Title: Negative-mode metabolites in haemolymph of female Cherax tenuimanus crayfish before pairing

Adult female Margaret River hairy marron, an endangered freshwater crayfish, were kept singly in aquaria during the breeding season. Haemolymph was drawn from the ventral sinus before the animals were given a mate. A small set of annotated metabolites was measured by reversed-phase LC-MS in negative ion mode.

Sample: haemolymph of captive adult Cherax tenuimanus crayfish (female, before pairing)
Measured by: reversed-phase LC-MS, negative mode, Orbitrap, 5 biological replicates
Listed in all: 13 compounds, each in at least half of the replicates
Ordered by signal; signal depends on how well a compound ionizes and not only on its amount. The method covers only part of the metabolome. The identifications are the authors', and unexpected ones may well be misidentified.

Uridine; Azelaic acid; Inosine; Indolelactic acid; Citric acid; Pantothenic acid; UMP; Tryptophan; Kynurenic acid; Glutathione disulfide; Hydroxyphenyllactic acid; Deoxyinosine; Glutathione.

Nucleosides dominate this short panel, with uridine far ahead and inosine also near the top. Azelaic acid, a nine-carbon dicarboxylic acid that can arise from fatty acid oxidation, also ranks high.